Galactose-1-phosphate uridylyltransferase (GALT) in Sus scrofa

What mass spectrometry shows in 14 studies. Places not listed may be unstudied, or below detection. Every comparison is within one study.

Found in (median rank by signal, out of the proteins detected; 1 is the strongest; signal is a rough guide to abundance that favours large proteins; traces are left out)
endometrium: #920 of 5100 (1 study)
liver: #800 of 3700 (2 studies, 380 to 1200)
pancreas: #1600 of 6500 (2 studies, 1400 to 1900)
jejunum: #1800 of 3500 (1 study)
lung: #2100 of 4600 (1 study)
heart left ventricle: #1900 of 3500 (1 study)
duodenum: #1900 of 3500 (1 study)
cerebral cortex: #2200 of 4600 (1 study)
right ventricle: #2500 of 5000 (1 study)
distal colon: #2100 of 3200 (1 study)
left ventricle: #2700 of 5000 (1 study)
pituitary gland: #3100 of 6400 (1 study)
lung: #3100 of 6100 (1 study)
left atrium: #3000 of 5200 (1 study)
right atrium: #3100 of 5200 (1 study)
longissimus dorsi muscle: #3200 of 5100 (1 study)
pancreatic ductal organoids: #4700 of 8300 (1 study)